## ugpB – sn-glycerol-3-phosphate-binding periplasmic protein UgpB in Bordetella pertussis

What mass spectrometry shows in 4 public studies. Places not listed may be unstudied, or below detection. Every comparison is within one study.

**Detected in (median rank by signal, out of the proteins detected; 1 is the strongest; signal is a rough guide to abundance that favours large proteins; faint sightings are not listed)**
  cultured cells | no. 300 of 1500 (4 studies, 240 to 360)

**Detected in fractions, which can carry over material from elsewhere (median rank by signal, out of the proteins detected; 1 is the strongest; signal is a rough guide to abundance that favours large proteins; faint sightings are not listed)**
  cultured cells, culture medium | no. 90 of 710 (1 study)

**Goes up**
  Bordetella pertussis Tohama I cultured in Steiner-Scholte medium; hfq deletion vs wild type, both in iron-replete medium: 1.9-fold (n=4)

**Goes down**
  Bordetella pertussis Tohama I cultured in Steiner-Scholte medium; iron-depleted vs iron-replete medium, hfq mutant: 2.2-fold (n=4)